ZDHHC20 hole-mutant versus wild-type probe labelling in human MDA-MB-231 breast cancer cells

ZDHHC20 is one of 23 human ZDHHC enzymes that attach long-chain fatty acids to cysteines (S-acylation). In this chemical–genetic system, MDA-MB-231 cells overexpressed either wild-type ZDHHC20 or a Y181G 'hole' mutant with an enlarged lipid-binding pocket. Both were fed an alkyne-tagged 18-carbon fatty acid probe carrying a bulky 'bump' that only the mutant uses efficiently. Probe-labelled proteins were clicked to biotin, pulled down on neutravidin and quantified, so proteins enriched with the mutant are candidate ZDHHC20 substrates.

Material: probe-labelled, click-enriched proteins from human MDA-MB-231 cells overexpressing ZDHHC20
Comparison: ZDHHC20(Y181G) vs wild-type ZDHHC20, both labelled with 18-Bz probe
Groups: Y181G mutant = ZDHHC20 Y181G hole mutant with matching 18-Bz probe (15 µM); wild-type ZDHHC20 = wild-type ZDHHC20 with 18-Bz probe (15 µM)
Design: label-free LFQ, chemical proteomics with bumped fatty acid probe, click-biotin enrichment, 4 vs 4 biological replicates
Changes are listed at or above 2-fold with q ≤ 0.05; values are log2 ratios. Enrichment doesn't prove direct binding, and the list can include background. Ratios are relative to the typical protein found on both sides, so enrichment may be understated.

Of 445 proteins tested, 22 were enriched.

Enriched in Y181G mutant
gene name	protein name	log2 fold change	same direction in
ZDHHC20	Palmitoyltransferase ZDHHC20	+4.9	4/4
CKAP4	Cytoskeleton-associated protein 4	+4.6	4/4
TMX1	Thioredoxin-related transmembrane protein 1	+2.1	4/4
SERINC1	Serine incorporator 1	+2.0	4/4
BCAP31	B-cell receptor-associated protein 31	+1.7	4/4
SCAMP3	Secretory carrier-associated membrane protein 3	+1.7	4/4
ATP2A2/ATP2A1	Sarcoplasmic/endoplasmic reticulum calcium ATPase 2	+1.0	4/4

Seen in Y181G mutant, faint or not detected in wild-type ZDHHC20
gene name	name	replicates detected
VAMP3	Vesicle-associated membrane protein 3	4/4
TMX2	Thioredoxin-related transmembrane protein 2	4/4
IFITM3/IFITM1/IFITM2	Interferon-induced transmembrane protein 3	4/4
PTRH2	Peptidyl-tRNA hydrolase 2, mitochondrial	4/4
GPX8	Probable glutathione peroxidase 8	4/4
COMT	Catechol O-methyltransferase	4/4
ADAM10	Disintegrin and metalloproteinase domain-containing protein 10	4/4
MTDH	Protein LYRIC	4/4
CD74	HLA class II histocompatibility antigen gamma chain	4/4
ADGRE5	Adhesion G protein-coupled receptor E5	4/4
SCAMP2	Secretory carrier-associated membrane protein	4/4
LSR	Lipolysis-stimulated lipoprotein receptor	4/4
SCAMP1	Secretory carrier-associated membrane protein 1	4/4
PVR	Poliovirus receptor	4/4
TSPAN14	Tetraspanin-14	4/4

ZDHHC20 itself ranks first, which is expected because the mutant enzyme becomes loaded with the probe during its own catalytic cycle. IFITM3, an established ZDHHC20 substrate, was detected only with the mutant. Many of the other enriched proteins are ER and secretory-pathway membrane proteins such as TMX1, TMX2, BCAP31, CKAP4, SCAMP2/3 and VAMP3.